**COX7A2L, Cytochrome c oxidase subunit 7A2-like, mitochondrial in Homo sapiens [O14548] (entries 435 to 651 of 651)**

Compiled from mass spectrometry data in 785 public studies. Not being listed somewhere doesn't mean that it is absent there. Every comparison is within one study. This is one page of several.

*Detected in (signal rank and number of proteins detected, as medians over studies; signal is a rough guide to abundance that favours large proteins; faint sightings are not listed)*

- KG-1a cells; #3900 of 6000 (1 study)
- UT-7 cells; #3800 of 5900 (1 study)
- EGI-1 cells; #3800 of 5800 (1 study)
- retinal pigment epithelium; #4200 of 7100 (1 study)
- PLB-985 cells; #3900 of 5900 (1 study)
- SW1990 cells; #4200 of 7000 (1 study)
- enteroids; #4000 of 6300 (1 study)
- HEL92.1.7 cells; #3900 of 5800 (1 study)
- synovial fibroblasts; #4000 of 6000 (1 study)
- OECM-1 cells; #4200 of 6700 (1 study)
- A673 cells; #4100 of 6300 (1 study)
- LS180 cells; #5400 of 11000 (1 study)
- OPM-2 cells; #4700 of 8100 (1 study)
- RC-K8 cells; #4600 of 7800 (1 study)
- OCI-AML3 cells; #4000 of 6000 (1 study)
- SET-2 cells; #4100 of 5900 (1 study)
- Flp-In 293 cells; #4700 of 7700 (1 study)
- Kasumi-1 cells; #4100 of 5900 (1 study)
- placenta barrier model; #4500 of 7000 (1 study)
- organotypic epidermis; #4400 of 6700 (1 study)
- cultured breast cell line; #4500 of 6900 (1 study)
- iPSC-derived midbrain progenitor cells; #4500 of 6700 (1 study)
- HFFF-TERT fibroblasts (Homo sapiens with human cytomegalovirus); #4700 of 7300 (1 study)
- GP2d cells; #4300 of 6200 (1 study)
- renal proximal tubular epithelial cells; #4800 of 7500 (1 study)
- renal proximal tubular epithelial cells (Homo sapiens with BK polyomavirus); #4800 of 7500 (1 study)
- mesenchymal stem cells; #4800 of 7500 (1 study)
- LP-1 cells; #5000 of 8100 (1 study)
- hTERT RPE-1 cells; #4900 of 7800 (2 studies, 4500 to 5300)
- NALM-6 cells; #5000 of 8100 (1 study)
- IMR-90 cells; #4900 of 7500 (1 study)
- SNU-423 cells; #4600 of 6600 (1 study)
- foreskin fibroblasts; #4800 of 7200 (1 study)
- embryoid bodies; #4800 of 7200 (1 study)
- MDA-MB-468 cells; #5400 of 8800 (2 studies, 4300 to 6400)
- COR-L24 cells; #5300 of 8500 (1 study)
- urothelial cells; #5100 of 7500 (1 study)
- HT-1080 cells; #5300 of 8200 (3 studies, 1500 to 5400)
- Ewing sarcoma cells; #5000 of 7300 (1 study)
- urothelial cells (Homo sapiens with BK polyomavirus); #5200 of 7500 (1 study)
- JJN-3 cells; #5500 of 8400 (1 study)
- D283 Med cells; #5900 of 9600 (1 study)

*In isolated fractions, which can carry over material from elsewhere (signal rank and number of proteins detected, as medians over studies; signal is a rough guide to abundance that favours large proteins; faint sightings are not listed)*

- angular gyrus, sarkosyl-insoluble fraction; #220 of 7500 (1 study)
- substantia nigra, synaptosomes; #120 of 1100 (1 study)
- induced pluripotent stem cells, mitochondria-enriched membranes; #230 of 3300 (1 study)
- P493-6 cells, membranes; #210 of 2700 (1 study)
- HCT116 cells, mitochondria; #240 of 2700 (1 study)
- U2OS cells, mitochondria-enriched membranes; #380 of 3900 (1 study)
- brain white matter, myelin; #420 of 4600 (1 study)
- SHEP21N cells, membranes; #360 of 3200 (1 study)
- brain, extracellular matrix; #250 of 1200 (1 study)
- retina, RIPA buffer extract; #490 of 4600 (1 study)
- HAP1 cells, mitochondria; #390 of 2700 (1 study)
- HEK293T cells, mitochondria; #430 of 2800 (2 studies, 360 to 500)
- K562 cells, mitochondria insoluble fraction; #440 of 2700 (1 study)
- substantia nigra, neuromelanin granules; #370 of 1800 (1 study)
- HEK293 cells, mitochondria; #820 of 6900 (3 studies, 800 to 1400)
- SK-N-AS cells, plasma membrane; #690 of 4400 (1 study)
- U2OS cells, mitochondrial membranes; #640 of 3600 (1 study)
- umbilical vein endothelial cells, mitochondria; #600 of 2900 (1 study)
- neuroblastoma xenograft, plasma membrane; #740 of 4300 (1 study)
- SK-N-BE(2)-C cells, plasma membrane; #870 of 4900 (1 study)
- HEK293F cells, microsomes; #760 of 3500 (1 study)
- glioblastoma cells, mitochondria-associated membranes; #1100 of 7500 (1 study)
- cerebral cortex, synaptoneurosomes; #970 of 5400 (1 study)
- Kelly cells, plasma membrane; #840 of 3400 (1 study)
- liver, low-speed pellet; #870 of 3600 (1 study)
- fibroblasts, mitochondria-enriched membranes; #870 of 3100 (1 study)
- IMR-5 cells, plasma membrane; #1100 of 4500 (1 study)
- NGP cells, plasma membrane; #1200 of 5500 (1 study)
- hippocampus, RIPA buffer extract; #1100 of 4200 (1 study)
- NBL-S cells, plasma membrane; #1200 of 4800 (1 study)
- NLF cells, plasma membrane; #1200 of 4300 (1 study)
- metastatic melanoma tissue, extracellular vesicles; #1600 of 6000 (1 study)
- engineered vascular tissue, soluble extract; #2100 of 8100 (1 study)

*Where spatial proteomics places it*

- mitochondrion; U2OS cells, NCI-H1568 cells, NCI-H1975 cells, NCI-H2009 cells, NCI-H727 cells, Flp-In 293 cells, MRC-5 cells, fibroblasts, HFFF2 cells, HEK293 cells, iNeurons, iPSC-CMs, A549 cells

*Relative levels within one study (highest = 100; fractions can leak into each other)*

- biliary tract cancer cell lines 100, pleura cancer cell lines 61, ovary cancer cell lines 57, upper aerodigestive tract cancer cell lines 55, down to autonomic ganglia cancer cell lines 25
- HCC1419 cells 100, MCF7 cells 85, T47D cells 77, CAL-51 cells 67, down to MDA-MB-157 cells 44
- hepatocytes 100, Kupffer cells 81, liver sinusoidal endothelial cells 17, hepatic stellate cells 4
- SD-1 cells 100, ME-1 cells 66, ML-2 cells 63, MV4-11 cells 57, down to THP-1 cells 22
- SH-4 cells 100, G-361 cells 84, SK-MEL-3 cells 71, SK-MEL-1 cells 66, down to A375 cells 48
- Kasumi-10 cells 100, MHH-CALL-4 cells 92, MHH-CALL-3 cells 90, RPMI-8402 cells 87, down to NALL-1 cells 29
- KYSE-270 cells 100, SU.86.86 cells 66, TT cells 63, COR-L24 cells 20
- fractions of trophectoderm stem cells: nanovesicles 100, whole 44
- HuH-6 cells 100, HepG2 cells 94, HuH-1 cells 67, PH5CH hepatocytes 60, down to SNU-387 cells 16
- BLM cells 100, MCF7 cells 85, NCI-H2030 cells 67, A431 cells 60, down to Jurkat cells 18
- AsPC-1 cells 100, Panc 10.05 cells 85, SW1990 cells 46, MIA PaCa-2 cells 39, down to PANC-1 cells 17
- Huh-6 cells 100, HepG2 cells 93, HuH-1 cells 67, PH5CH cells 60, down to SNU-387 cells 16
- fractions of MDA-MB-231 cells: blebbisomes 100, motile vesicles 74, large extracellular vesicles 37, small extracellular vesicles 2

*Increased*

- CR-1-31-B (10 nM, 36 h) vs DMSO, in human A375 melanoma cells: 1.5x (n=4)
- RTCB knockout vs non-targeting control, both pre-treated with interferon alpha, in human A549 lung adenocarcinoma cells pre-treated with interferon alpha: quantified only in RTCB KO (n=4)
- osteogenic induction for 14 days vs growth medium (day 0), mock control cells, in human ASC/TERT1 adipose-derived mesenchymal stem cells carrying an empty vector: 1.8x (n=3)
- osteogenic induction for 14 days vs growth medium (day 0), control shRNA cells, in human ASC/TERT1 adipose-derived mesenchymal stem cells carrying a control shRNA vector: 3.6x (n=3)
- triple-negative breast tumor vs matched adjacent non-tumor tissue, in surgically resected breast tissue from patients with triple-negative breast cancer: 1.5x (n=9)
- cortical organoids (BrainPhys medium) vs undifferentiated iPSCs, in 10-week cortical organoids differentiated from human induced pluripotent stem cells vs human induced pluripotent stem cells (UCLiOO017-A-1 line): 2.1x (n=3)
- 60 days of differentiation vs undifferentiated stem cells, in human neocortex-derived neuroepithelial stem cell cultures: 2.4x (n=3)
- 90 days of differentiation vs undifferentiated stem cells, in human neocortex-derived neuroepithelial stem cell cultures: 2.7x (n=3)
- 120 days of differentiation vs undifferentiated stem cells, in human neocortex-derived neuroepithelial stem cell cultures: 3.2x (n=2)
- rosiglitazone vs solvent control, in adipocytes differentiated in culture from stromal vascular fraction cells of human subcutaneous adipose tissue: 2.7x (n=7)
- YRDC knockdown vs control knockdown, both in high threonine medium, in human GSC456 glioblastoma stem cells: 1.5x (n=4)
- gefitinib-resistant HCC827/GR vs parental HCC827, in human HCC827 lung adenocarcinoma cells: 2.2x (n=3)
- BRG1 knockout after 8 months vs early time point, in human HCT116 colorectal cancer cells: 1.5x (n=2)
- TIMMDC1 knockout vs wild type, in human HEK293T cells: 1.5x (n=3)
- PNPLA3-I148M vs wild-type PNPLA3, in human Hep3B hepatoma cells with endogenous PNPLA3 (HiBiT-tagged): 1.3x (n=8)
- HCMV infection (72 h) vs mock, in wild-type cells, in human HFF-1 foreskin fibroblasts: 1.5x (n=4)
- MERS-CoV infection (24 h) vs mock, in human Huh7 hepatoma cells: 1.7x (n=3)
- Ngn2-induced neurons (18 days) vs hiPSCs, in human hiPSC-derived Ngn2-induced neurons vs human hiPSCs: 9.2x (n=2)
- day 4 vs day 0 of neuronal differentiation, in H9 human embryonic stem cells differentiating into induced neurons by NGN2 induction: 1.5x (n=2)
- day 6 vs day 0 of neuronal differentiation, in H9 human embryonic stem cells differentiating into induced neurons by NGN2 induction: 1.8x (n=2)
- day 8 vs day 0 of neuronal differentiation, in H9 human embryonic stem cells differentiating into induced neurons by NGN2 induction: 1.6x (n=2)
- day 10 vs day 0 of neuronal differentiation, in H9 human embryonic stem cells differentiating into induced neurons by NGN2 induction: 1.5x (n=2)
- day 12 vs day 0 of neuronal differentiation, in H9 human embryonic stem cells differentiating into induced neurons by NGN2 induction: 1.7x (n=2)
- day 60 vs day 5 of maturation, cTnC D65A mutant, in human iPSC-derived cardiomyocytes: 8x (n=3)
- day 7 of neuronal differentiation vs undifferentiated iPSCs, in human KOLF2.1J iPSCs differentiated into neurons in culture: 1.8x (n=5)
- day 14 of neuronal differentiation vs undifferentiated iPSCs, in human KOLF2.1J iPSCs differentiated into neurons in culture: 2x (n=5)
- day 21 of neuronal differentiation vs undifferentiated iPSCs, in human KOLF2.1J iPSCs differentiated into neurons in culture: 2x (n=5)
- day 28 of neuronal differentiation vs undifferentiated iPSCs, in human KOLF2.1J iPSCs differentiated into neurons in culture: 1.7x (n=5)
- day 5 vs day 0 of doxycycline-induced NGN3 differentiation, in human NGN3-inducible iPSC-derived neurons (NGN3m line) differentiated in culture: 2.3x (n=3)
- day 5 vs day 3 of doxycycline-induced NGN3 differentiation, in human NGN3-inducible iPSC-derived neurons (NGN3m line) differentiated in culture: 1.7x (n=3)
- day 13 of differentiation vs day 0 iPSCs, in human Ff-I01 iPSCs differentiated into hepatocyte-like cells in 2D culture: 1.6x (n=3)
- day 17 of differentiation vs day 0 iPSCs, in human Ff-I01 iPSCs differentiated into hepatocyte-like cells in 2D culture: 3x (n=2)
- day 21 of differentiation vs day 0 iPSCs, in human Ff-I01 iPSCs differentiated into hepatocyte-like cells in 2D culture: 2.3x (n=3)
- apical-out suspension culture vs Matrigel culture, both in differentiation medium for 6 days, in human jejunal enteroids derived from adult stem cells: 3.2x (n=4)
- erdafitinib-resistant vs parental, in human JMSU1 bladder cancer cells: 2.1x (n=3)
- wild-type COX4I1 cDNA vs empty vector, in mitochondria isolated from COX4I1-knockout human MOLM-13 leukemia cells: 1.5x (n=3)
- IGF1 supplementation vs none, day 8 of differentiation, in primary human myotubes differentiated in culture from skeletal muscle myoblasts in serum-free medium: 2.3x (n=4)
- RMC-7977 (168 h) vs DMSO, in human PANC-1 pancreatic cancer cells: 2.2x (n=3)
- differentiated vs undifferentiated, wild type, in human SH-SY5Y neuroblastoma cells: 1.8x (n=3)
- retinoic acid in 3% FBS for 6 days vs undifferentiated, in human SH-SY5Y neuroblastoma cells: 2.2x (n=3)
- PMA-differentiated M0 macrophages vs undifferentiated THP-1 monocytes, in PMA-differentiated human THP-1 macrophages vs human THP-1 cells: 2.2x (n=3)
- TBXT-inhibiting DARPin D4 vs control DARPin E3_5, both with non-targeting sgRNA, in human UM-Chor1 chordoma cells expressing Cas9: 2x (n=3)
- TBXT-inhibiting DARPin D4 vs control DARPin E3_5, both with IGFBP3 knockout, in human UM-Chor1 chordoma cells expressing Cas9: 1.5x (n=3)

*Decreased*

- 22Rv1 prostate cancer cells vs benign RWPE-1 cells, both in MEM, in human 22Rv1 prostate cancer cells vs human RWPE-1 benign prostate epithelial cells: 3.5x (n=3)
- riboflavin-deficient vs 1 µM riboflavin medium, 144 h, in human A375 melanoma cells: 1.5x (n=5)
- 3D culture vs 2D adherent culture, control shGFP cells, in human A673 Ewing sarcoma cells: 1.5x (n=3)
- TGS1 knockdown vs control shRNA, in human acute myeloid leukaemia cells: 1.6x (n=3)
- Crohn's disease affected area vs control, in ascending colon biopsies from pediatric patients: 2.1x (n=32)
- ulcerative colitis affected area vs control, in ascending colon biopsies from pediatric patients: 2.5x (n=30)
- EBV infection (2 days) vs uninfected, in primary B cells isolated from human peripheral blood and cultured: 1.4x (n=3)
- EBV infection (4 days) vs uninfected, in primary B cells isolated from human peripheral blood and cultured: 1.7x (n=3)
- EBV infection (7 days) vs uninfected, in primary B cells isolated from human peripheral blood and cultured: 1.8x (n=3)
- EBV infection (14 days) vs uninfected, in primary B cells isolated from human peripheral blood and cultured: 1.9x (n=3)
- EBV infection (28 days) vs uninfected, in primary B cells isolated from human peripheral blood and cultured: 2x (n=3)
- IMT1 (96 h) vs untreated, in cultured human cancer cells: 1.7x (n=5)
- day 25 vs day 0 of differentiation, in human cerebral organoids derived from stem cells: 2.1x (n=4)
- day 43 vs day 0 of differentiation, in human cerebral organoids derived from stem cells: 1.7x (n=4)
- day 70 vs day 0 of differentiation, in human cerebral organoids derived from stem cells: 2.3x (n=4)
- day 120 vs day 0 of differentiation, in human cerebral organoids derived from stem cells: 2.6x (n=4)
- STOML2 knockout vs wild type, in mitochondria isolated from cultured human cells: 1.7x (n=3)
- cysteine vs untreated, in human cultured cells: 2.1x (n=3)
- MRPS27 knockout vs wild type, in human HEK293 cells: quantified only in wild-type (n=4)
- GTPBP8 knockout vs wild type, in mitochondria isolated from human HEK293 cells: 2.1x (n=3)
- COX6B1 knockout vs wild type, in human HEK293 cells: 1.8x (n=3)
- SDHA knockout vs control, in human HEK293 cells: 1.6x (n=3)
- doxycycline-induced wild-type AFG3L2 vs uninduced (DMSO), in human HEK cells with inducible His-tagged AFG3L2: 3x (n=5)
- chronic heat stress 39 °C for 4 days vs 37 °C, wild type, in human HEK293T cells: 1.6x (n=3)
- chronic heat stress 39 °C for 1 day vs 37 °C, Hsp90α knockout, in human HEK293T cells: 1.7x (n=3)
- chronic heat stress 39 °C for 4 days vs 37 °C, Hsp90α knockout, in human HEK293T cells: 2.1x (n=3)
- chronic heat stress 39 °C for 1 day vs 37 °C, Hsp90β knockout, in human HEK293T cells: 1.5x (n=3)
- chronic heat stress 39 °C for 4 days vs 37 °C, Hsp90β knockout, in human HEK293T cells: 1.8x (n=3)
- DMAC1 knockout vs wild type, in human HEK293T cells: 2x (n=3)
- 14 days on 2D polystyrene vs day 0, in CD34-positive hematopoietic stem cells from mobilized peripheral blood of healthy donors, expanded in vitro: 1.7x (n=4)
- 14 days on 3D PDMS scaffolds vs day 0, in CD34-positive hematopoietic stem cells from mobilized peripheral blood of healthy donors, expanded in vitro: 1.6x (n=4)
- 25 µM mitragynine (24 h) vs DMSO vehicle, in human HT-29 colorectal adenocarcinoma cells: quantified only in vehicle control (n=5)
- serum starvation (0.01% FBS, 1 day) vs complete medium, in proliferative early-passage human IMR90 lung fibroblasts: 2.4x (n=3)
- day 17 of differentiation vs day 0, in human induced pluripotent stem cells differentiated into keratinocytes in culture: 1.6x (n=5)
- day 4 of differentiation vs day 0 iPSCs, in human Ff-I01 iPSCs differentiated into hepatocyte-like cells in 2D culture: 1.7x (n=2)
- chronic BRAF-inhibitor resistant vs parental, both DMSO-treated, in human K029A melanoma cells: 1.5x (n=3)
- chromophobe renal cell carcinoma tumour vs adjacent healthy kidney tissue, in adjacent non-tumour kidney tissue from patients with chromophobe renal cell carcinoma: 3.7x (n=10)
- LNCaP prostate cancer cells vs benign RWPE-1 cells, both in MEM, in human LNCaP prostate cancer cells vs human RWPE-1 benign prostate epithelial cells: 1.9x (n=3)
- CL1-5 cell line vs CL1-0 cell line, in membrane proteins from human lung adenocarcinoma cell lines: 2x (n=3)
- long-term estrogen-deprived (LTED) vs parental, both serum-starved and unstimulated, in human MCF7 breast cancer cells: 2.9x (n=3)
- long-term estrogen-deprived (LTED) cells in their own estrogen-free medium vs parental cells in normal medium, in human MCF7 breast cancer cells: 3.3x (n=3)
- long-term estrogen deprivation vs parental regular medium, in human MCF7 breast cancer cells: 3.6x (n=3)
- TR-57 (150 nM, 48 h) vs DMSO vehicle, in human MDA-MB-231 triple-negative breast cancer cells: 4x (n=11)
- COX4I1 sgRNA vs control sgRNA, in mitochondria isolated from human MOLM-13 Cas9-expressing leukemia cells: 1.4x (n=3)
- LPS (100 ng/ml, 4 h) vs unstimulated, in CD14+ monocytes purified from human peripheral blood and cultured 4 h in RPMI with 5% FCS: 3.3x (n=5)
- EZH2 inhibitor vs DMSO, in human OCI-Ly8 diffuse large B cell lymphoma cells: 1.5x (n=4)
- DOT1L inhibitor plus EZH2 inhibitor vs DMSO, in human OCI-Ly8 diffuse large B cell lymphoma cells: 1.5x (n=4)
- JWJ-01-306 (3 days) vs DMSO, in human pancreatic ductal adenocarcinoma cells: 1.9x (n=3)
- sotorasib plus JWJ-01-306 vs sotorasib alone (3 days), in human pancreatic ductal adenocarcinoma cells: 1.7x (n=3)
- JWJ-01-306 (5 days) vs DMSO, in human pancreatic ductal adenocarcinoma cells: 1.8x (n=3)
- sotorasib plus JWJ-01-306 vs sotorasib alone (5 days), in human pancreatic ductal adenocarcinoma cells: 1.7x (n=3)
- 5 uM brequinar (7 days) vs DMSO, in human PaTu-8902 pancreatic cancer cells: 1.6x (n=3)
- compound T (48 h) vs DMSO, in human PC3 cells: 2.3x (n=3)
- day 18 vs day 0 of neuronal induction, 3D culture, in human ReNcell neural stem cells differentiated into neurons: 1.5x (n=2)
- 10 µM TBBPA vs DMSO (8 days), in in vitro differentiated human SGBS adipocytes: 1.5x (n=4)
- 10 µM TCBPA vs DMSO (8 days), in in vitro differentiated human SGBS adipocytes: 1.5x (n=4)
- MZ1-resistant vs parental, in human SUM159 breast cancer cells: 1.6x (n=4)
- temozolomide for 21 days vs untreated, in human U251 glioblastoma cells under continuous temozolomide treatment: 1.7x (n=5)
- CPSF6 knockdown vs non-silencing control, both at 37 °C, in human U-2 OS osteosarcoma cells: 1.6x (n=4)
- CPSF6 knockdown vs non-silencing control, both at 39 °C, in human U-2 OS osteosarcoma cells: 1.5x (n=4)

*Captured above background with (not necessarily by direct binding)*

- TMEM126A-Flag pull-down vs wild-type control, digitonin, in anti-FLAG pull-downs from human cultured cells: quantified only in TMEM126A-Flag Dig (n=3)
- NDUFA9 pull-down vs mitochondrial-targeted control, empty vector, DMSO, in streptavidin pull-downs of mitochondrial fractions from human cultured cells expressing TurboID (BF) fusions: 5.6x (n=3)
- ATP5A pull-down vs mitochondrial-targeted control, empty vector, DMSO, in streptavidin pull-downs of mitochondrial fractions from human cultured cells expressing TurboID (BF) fusions: 3.8x (n=3)
- COX4-FLAG pull-down vs untagged control, in anti-FLAG pull-downs from human HEK293 cells: quantified only in COX4-FLAG WT (n=3)
- anti-SSBP1 antibody vs control IgG, in antibody-guided proximity-labeling pull-downs from human HEK293T cells: quantified only in SSBP1 antibody (n=3)
- AFG3L2 E408Q-His pull-down vs cells without His-tagged bait, in anti-His pull-downs from human HEK293T Flp-In T-REx cells after DSP cross-linking and digitonin lysis: 6x (n=4)
- wild-type envelope pull-down vs control pull-down, in anti-FLAG pull-downs from human Huh7 cells expressing FLAG-tagged dengue virus envelope protein: quantified only in Huh7 WT E (n=3)
- E273T envelope pull-down vs control pull-down, in anti-FLAG pull-downs from human Huh7 cells expressing FLAG-tagged dengue virus envelope protein: quantified only in Huh7 E273T (n=3)
- 673A-Ald probe pull-down vs DMSO no-probe control, in streptavidin pull-downs from human cells with doxycycline-induced NRAS Q61R expression after 14 days of senescence induction: quantified only in 673A-Ald probe (n=4)

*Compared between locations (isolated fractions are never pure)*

- primary adipocytes vs stromal vascular fraction, in Homo sapiens: 1.8x higher (n=7)
- density fraction 7 (mitochondria-enriched EVs) vs fraction 4 (endo-lysosomal-enriched EVs), in extracellular vesicles isolated by density gradient from postmortem brain tissue of individuals with Alzheimer's disease: 3.9x higher (n=8)
- membrane/organelle fraction vs cytosol, resting cells, in Homo sapiens CD4+ T cells: 4.3x higher (n=3)
- isolated cerebral vessels vs bulk cortical tissue, in cortical brain tissue of healthy adult humans: 4.3x lower (n=4)
- foreskin fibroblasts vs HS980 embryonic stem cells, in Homo sapiens: 1.4x lower (n=3)
- hepatic stellate cells vs hepatocytes, in Homo sapiens: 13x lower (n=3)
- HepG2 cells vs PH5CH hepatocytes, in Homo sapiens: 1.5x higher (n=3)
- Huh-7 Lunet hepatoma cells vs HEK293 cells, in Homo sapiens: quantified only in HEK293 (n=4)
- hiPS cells vs HEK293 cells, both carrying inducible KRAB-dCas9, in Homo sapiens: 44x higher (n=3)
- KURAMOCHI vs OVSAHO cells, in Homo sapiens: 4.1x higher (n=6)
- KURAMOCHI vs NIHOVCAR3 cells, in Homo sapiens: 3x higher (n=6)
- KURAMOCHI vs CAOV3 cells, in Homo sapiens: 3x higher (n=6)
- liver sinusoidal endothelial cells vs hepatocytes, in Homo sapiens: 5.9x lower (n=3)
- MoVes vs small EVs, in extracellular vesicles from human MDA-MB-231 breast cancer cells: 50x higher (n=3)
- skull vs pelvis, in Homo sapiens: 1.5x higher (n=15)
- white matter vs cortex in control brain, in laser-microdissected formalin-fixed post-mortem human brain tissue: 4.6x lower (n=3)